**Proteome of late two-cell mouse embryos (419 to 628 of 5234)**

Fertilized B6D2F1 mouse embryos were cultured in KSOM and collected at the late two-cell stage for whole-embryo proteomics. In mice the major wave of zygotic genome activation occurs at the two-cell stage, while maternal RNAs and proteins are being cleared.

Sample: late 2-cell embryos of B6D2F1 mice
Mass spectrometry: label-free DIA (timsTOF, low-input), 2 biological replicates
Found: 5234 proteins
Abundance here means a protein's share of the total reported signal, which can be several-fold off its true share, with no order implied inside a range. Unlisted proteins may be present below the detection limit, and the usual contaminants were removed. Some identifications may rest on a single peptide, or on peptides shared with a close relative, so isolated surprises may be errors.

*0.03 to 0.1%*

| Gene | Protein name |
| --- | --- |
| Abhd12 | Lysophosphatidylserine lipase ABHD12 |
| Aco2 | Aconitate hydratase, mitochondrial |
| Acot7 | Cytosolic acyl coenzyme A thioester hydrolase |
| Adprh | ADP-ribosylhydrolase ARH1 |
| Adsl | Adenylosuccinate lyase |
| Aip | AH receptor-interacting protein |
| Aldh6a1 | Methylmalonate-semialdehyde/malonate-semialdehyde dehydrogenase [acylating], mitochondrial |
| Ap1m1 | AP-1 complex subunit mu-1 |
| Aspscr1 | Tether containing UBX domain for GLUT4 |
| Atad1 | Outer mitochondrial transmembrane helix translocase |
| Atl1 | Atlastin-1 |
| Atp1a1 | Sodium/potassium-transporting ATPase subunit alpha-1 |
| Atp6v0d1 | V-type proton ATPase subunit d 1 |
| Bub3 | Mitotic checkpoint protein BUB3 |
| Cbr1 | Carbonyl reductase [NADPH] 1 |
| Cct4 | T-complex protein 1 subunit delta |
| Cct5 | T-complex protein 1 subunit epsilon |
| Cdk5 | Cyclin-dependent kinase 5 |
| Chdh | Choline dehydrogenase, mitochondrial |
| Clpb | Mitochondrial disaggregase |
| Coasy | Bifunctional coenzyme A synthase |
| Cops5 | COP9 signalosome complex subunit 5 |
| Coro1c | Coronin-1C |
| Cse1l | Exportin-2 |
| Dlst | Dihydrolipoyllysine-residue succinyltransferase component of 2-oxoglutarate dehydrogenase complex, mitochondrial |
| Dnaaf5 | Dynein axonemal assembly factor 5 |
| Edc4 | Enhancer of mRNA-decapping protein 4 |
| Etf1 | Eukaryotic peptide chain release factor subunit 1 |
| Fam162a | Protein FAM162A |
| Flnb | Filamin-B |
| Fxr1 | RNA-binding protein FXR1 |
| Ganab | Neutral alpha-glucosidase AB |
| Gars1 | Glycine--tRNA ligase |
| Glrx3 | Glutaredoxin-3 |
| Gys1 | Glycogen [starch] synthase, muscle |
| Hnrnpc | Heterogeneous nuclear ribonucleoproteins C1/C2 |
| Hnrnpk | Heterogeneous nuclear ribonucleoprotein K |
| Idh1 | Isocitrate dehydrogenase [NADP] cytoplasmic |
| Ipo5 | Importin-5 |
| Khdc1b | KH homology domain-containing protein 1B |
| Lars1 | Leucine--tRNA ligase, cytoplasmic |
| Lrrc59 | Leucine-rich repeat-containing protein 59 |
| Mapk3 | Mitogen-activated protein kinase 3 |
| Mat2b | Methionine adenosyltransferase 2 subunit beta |
| Mtco2 | Cytochrome c oxidase subunit 2 |
| Myh11 | Myosin-11 |
| Nme2 | Nucleoside diphosphate kinase B |
| Nt5c2 | Cytosolic purine 5'-nucleotidase |
| Opa1 | Dynamin-like GTPase OPA1, mitochondrial |
| Pdxdc1 | Pyridoxal-dependent decarboxylase domain-containing protein 1 |
| Pgam1 | Phosphoglycerate mutase 1 |
| Psma6 | Proteasome subunit alpha type-6 |
| Psmb1 | Proteasome subunit beta type-1 |
| Psmb4 | Proteasome subunit beta type-4 |
| Psmd11 | 26S proteasome non-ATPase regulatory subunit 11 |
| Puf60 | Poly(U)-binding-splicing factor PUF60 |
| Qars1 | Glutamine--tRNA ligase |
| Qdpr | Dihydropteridine reductase |
| Rac1 | Ras-related C3 botulinum toxin substrate 1 |
| Rack1 | Small ribosomal subunit protein RACK1 |
| Rars1 | Arginine--tRNA ligase, cytoplasmic |
| Rbx1 | E3 ubiquitin-protein ligase RBX1 |
| Rfpl4a | Ret finger protein-like 4A |
| Rpl12 | Large ribosomal subunit protein uL11 |
| Rpl13 | Large ribosomal subunit protein eL13 |
| Rpl18 | Large ribosomal subunit protein eL18 |
| Rpl6 | Large ribosomal subunit protein eL6 |
| Rpl7 | Large ribosomal subunit protein uL30 |
| Rpl7a | Large ribosomal subunit protein eL8 |
| Rps14 | Small ribosomal subunit protein uS11 |
| Rps25 | Small ribosomal subunit protein eS25 |
| Rps4x | Small ribosomal subunit protein eS4 |
| Rps7 | Small ribosomal subunit protein eS7 |
| Rps9 | Small ribosomal subunit protein uS4 |
| Sacm1l | Phosphatidylinositol-3-phosphatase SAC1 |
| Sar1a | Small COPII coat GTPase SAR1A |
| Sars1 | Serine--tRNA ligase, cytoplasmic |
| Sart3 | Spliceosome associated factor 3, U4/U6 recycling protein |
| Sec22b | Vesicle-trafficking protein SEC22b |
| Slc25a4 | ADP/ATP translocase 1 |
| Spry4 | Protein sprouty homolog 4 |
| Tacc2 | Transforming acidic coiled-coil-containing protein 2 |
| Tm9sf2 | Transmembrane 9 superfamily member 2 |
| Tnik | Traf2 and NCK-interacting protein kinase |
| Tpd52 | Tumor protein D52 |
| Tpmt | Thiopurine S-methyltransferase |
| Trim28 | Transcription intermediary factor 1-beta |
| Tubb1 | Tubulin beta-1 chain |
| Txnl1 | Thioredoxin-like protein 1 |
| Uba6 | Ubiquitin-like modifier-activating enzyme 6 |
| Ube2n | Ubiquitin-conjugating enzyme E2 N |
| Ubr4 | E3 ubiquitin-protein ligase UBR4 |
| Uqcrfs1 | Cytochrome b-c1 complex subunit Rieske, mitochondrial |
| Uso1 | General vesicular transport factor p115 |
| Vamp7 | Vesicle-associated membrane protein 7 |
| Vps26a | Vacuolar protein sorting-associated protein 26A |
| Vta1 | Vacuolar protein sorting-associated protein VTA1 homolog |
| Wars1 | Tryptophan--tRNA ligase, cytoplasmic |
| Washc4 | WASH complex subunit 4 |
| Wdr82 | WD repeat-containing protein 82 |
| Ybx1 | Y-box-binding protein 1 |

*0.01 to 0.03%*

| Gene name | Description |
| --- | --- |
| Acbd5 | Acyl-CoA-binding domain-containing protein 5 |
| Ada | Adenosine deaminase |
| Anp32b | Acidic leucine-rich nuclear phosphoprotein 32 family member B |
| Ap1b1 | AP-1 complex subunit beta-1 |
| Ap1m2 | AP-1 complex subunit mu-2 |
| Ap2b1 | AP-2 complex subunit beta |
| Arl1 | ADP-ribosylation factor-like protein 1 |
| Atg5 | Autophagy protein 5 |
| Atl2 | Atlastin-2 |
| Atp2a2 | Sarcoplasmic/endoplasmic reticulum calcium ATPase 2 |
| Atp5pb | ATP synthase peripheral stalk subunit b, mitochondrial |
| Atp6v1e1 | V-type proton ATPase subunit E 1 |
| Atp6v1h | V-type proton ATPase subunit H |
| Bag6 | Large proline-rich protein BAG6 |
| Ccdc110 | Coiled-coil domain-containing protein 110 |
| Ccdc88b | Coiled-coil domain-containing protein 88B |
| Cept1 | Choline/ethanolaminephosphotransferase 1 |
| Cgn | Cingulin |
| Chmp4b | Charged multivesicular body protein 4b |
| Cit | Citron Rho-interacting kinase |
| Clu | Clusterin |
| Copb1 | Coatomer subunit beta |
| Cox6b1 | Cytochrome c oxidase subunit 6B1 |
| Cpa1 | Carboxypeptidase A1 |
| Crk | Adapter molecule crk |
| Csad | Cysteine sulfinic acid decarboxylase |
| Degs1 | Sphingolipid delta(4)-desaturase DES1 |
| Dlat | Dihydrolipoyllysine-residue acetyltransferase component of pyruvate dehydrogenase complex, mitochondrial |
| Dnaja1 | DnaJ homolog subfamily A member 1 |
| Dnajb4 | DnaJ homolog subfamily B member 4 |
| Dppa3 | Developmental pluripotency-associated protein 3 |
| Echs1 | Enoyl-CoA hydratase, mitochondrial |
| Eef1b | Elongation factor 1-beta |
| Eef2k | Eukaryotic elongation factor 2 kinase |
| Eif2ak3 | Eukaryotic translation initiation factor 2-alpha kinase 3 |
| Eif3a | Eukaryotic translation initiation factor 3 subunit A |
| Eif5 | Eukaryotic translation initiation factor 5 |
| Exoc5 | Exocyst complex component 5 |
| Gk | Glycerol kinase |
| Gnpda1 | Glucosamine-6-phosphate deaminase 1 |
| Gsr | Glutathione reductase, mitochondrial |
| Hmgb2 | High mobility group protein B2 |
| Hnrnph1 | Heterogeneous nuclear ribonucleoprotein H |
| Huwe1 | E3 ubiquitin-protein ligase HUWE1 |
| Khdc1c | KH homology domain-containing protein 1C |
| Kif21a | Kinesin-like protein KIF21A |
| Mapk1 | Mitogen-activated protein kinase 1 |
| Mfge8 | Lactadherin |
| Mtmr7 | Phosphatidylinositol-3-phosphate phosphatase MTMR7 |
| Naa50 | N-alpha-acetyltransferase 50 |
| Nans | N-acetylneuraminate-9-phosphate synthase |
| Nars1 | Asparagine--tRNA ligase, cytoplasmic |
| Nceh1 | Neutral cholesterol ester hydrolase 1 |
| Ndufa13 | NADH dehydrogenase [ubiquinone] 1 alpha subcomplex subunit 13 |
| Nhsl1 | NHS-like protein 1 |
| Nlrp9a | NACHT, LRR and PYD domains-containing protein 9A |
| Ola1 | Obg-like ATPase 1 |
| Oosp1 | Oocyte-secreted protein 1 |
| Pdha1 | Pyruvate dehydrogenase E1 component subunit alpha, somatic form, mitochondrial |
| Pfn2 | Profilin-2 |
| Pgls | 6-phosphogluconolactonase |
| Pgm2l1 | Glucose 1,6-bisphosphate synthase |
| Pisd | Phosphatidylserine decarboxylase proenzyme, mitochondrial |
| Pithd1 | PITH domain-containing protein 1 |
| Plac8 | Placenta-specific gene 8 protein |
| Pld1 | Phospholipase D1 |
| Por | NADPH--cytochrome P450 reductase |
| Ppp1r7 | Protein phosphatase 1 regulatory subunit 7 |
| Prune1 | Exopolyphosphatase PRUNE1 |
| Psmd6 | 26S proteasome non-ATPase regulatory subunit 6 |
| Ptbp2 | Polypyrimidine tract-binding protein 2 |
| Ptpn11 | Tyrosine-protein phosphatase non-receptor type 11 |
| Rab3gap1 | Rab3 GTPase-activating protein catalytic subunit |
| Rab6a | Ras-related protein Rab-6A |
| Rmdn3 | Regulator of microtubule dynamics protein 3 |
| Rpl11 | Large ribosomal subunit protein uL5 |
| Rpl19 | Large ribosomal subunit protein eL19 |
| Rpl27a | Large ribosomal subunit protein uL15 |
| Rpl4 | Large ribosomal subunit protein uL4 |
| Rpn2 | Dolichyl-diphosphooligosaccharide--protein glycosyltransferase subunit 2 |
| Rps12 | Small ribosomal subunit protein eS12 |
| Rps16 | Small ribosomal subunit protein uS9 |
| Rps2 | Small ribosomal subunit protein uS5 |
| Rpsa | Small ribosomal subunit protein uS2 |
| Rrm2 | Ribonucleoside-diphosphate reductase subunit M2 |
| Samm50 | Sorting and assembly machinery component 50 homolog |
| Serbp1 | SERPINE1 mRNA-binding protein 1 |
| Ski | Ski oncogene |
| Slc3a2 | Amino acid transporter heavy chain SLC3A2 |
| Snd1 | Staphylococcal nuclease domain-containing protein 1 |
| Srrm2 | Serine/arginine repetitive matrix protein 2 |
| Srsf3 | Serine/arginine-rich splicing factor 3 |
| Stoml2 | Stomatin-like protein 2, mitochondrial |
| Stub1 | E3 ubiquitin-protein ligase CHIP |
| Synj1 | Synaptojanin-1 |
| Tbcd | Tubulin-specific chaperone D |
| Tpi1 | Triosephosphate isomerase |
| Tpp2 | Tripeptidyl-peptidase 2 |
| Ttc9c | Tetratricopeptide repeat protein 9C |
| Tuba1c | Tubulin alpha-1C chain |
| Tubb3 | Tubulin beta-3 chain |
| Tufm | Elongation factor Tu, mitochondrial |
| Uba2 | SUMO-activating enzyme subunit 2 |
| Uqcr10 | Cytochrome b-c1 complex subunit 9 |
| Uqcrb | Cytochrome b-c1 complex subunit 7 |
| Vbp1 | Prefoldin subunit 3 |
| Vps35 | Vacuolar protein sorting-associated protein 35 |
| Xpo7 | Exportin-7 |
| Zwilch | Protein zwilch homolog |